## Metabolites identified in feces of young male Sprague Dawley rats (untargeted LC-MS/MS, positive mode)

Fecal pellets were collected from male Sprague Dawley rats from weaning into young adulthood in a project on diet and circadian disruption. The rats were fed either a control diet or one enriched in the prebiotic fibres galactooligosaccharides and polydextrose, which gut bacteria ferment. Pellets were extracted in aqueous methanol and analysed by reverse-phase liquid chromatography with tandem mass spectrometry. Diets, time points and two study sites are pooled here.

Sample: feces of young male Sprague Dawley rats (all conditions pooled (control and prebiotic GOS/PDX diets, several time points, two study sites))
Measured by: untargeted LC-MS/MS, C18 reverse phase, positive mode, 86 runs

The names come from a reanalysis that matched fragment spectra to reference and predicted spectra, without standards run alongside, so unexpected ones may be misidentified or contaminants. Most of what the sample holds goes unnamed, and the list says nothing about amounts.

| metabolite | runs seen in |
| --- | --- |
| Enterolactone | 84/86 |
| N1-Acetylspermidine | 82/86 |
| Tyrosine | 70/86 |
| Valylproline | 70/86 |
| 12-Ketolithocholic acid | 66/86 |
| Cholic acid | 57/86 |
| Sebacic acid | 50/86 |
| Serylphenylalanine | 50/86 |
| Glycyl-phenylalanine | 42/86 |
| N-Acetylmuramic acid | 33/86 |
| Sakuranetin | 33/86 |
| Thr-Phe | 32/86 |
| Valylphenylalanine | 29/86 |
| Azelaic acid | 27/86 |
| Met-Phe | 26/86 |
| Methionine | 24/86 |
| Trihydroxycholestanoic acid | 19/86 |
| Tyrosyl-proline | 18/86 |
| 5'-Methylthioinosine | 14/86 |
| Asparaginyl-phenylalanine | 13/86 |
| Lithocholic acid | 13/86 |
| N-Acetylglutamic acid | 12/86 |
| gamma-Glutamylmethionine | 11/86 |
| Glycocholic acid | 10/86 |
| Val-Trp | 10/86 |
| Phe-Met | 6/86 |
| Suberic acid | 6/86 |
| Gly-Tyr | 5/86 |
| N,N'-Diacetylputrescine | 5/86 |
| Val-Tyr | 5/86 |

Several bile acids are present: the primary acid cholic acid, its glycine conjugate, and the bacterially modified lithocholic and 12-ketolithocholic acids. Other compounds reflect bacterial activity or plant material in the diet, such as enterolactone made from plant lignans, N-acetylmuramic acid from bacterial cell walls, and several phenylalanine-containing dipeptides from protein digestion.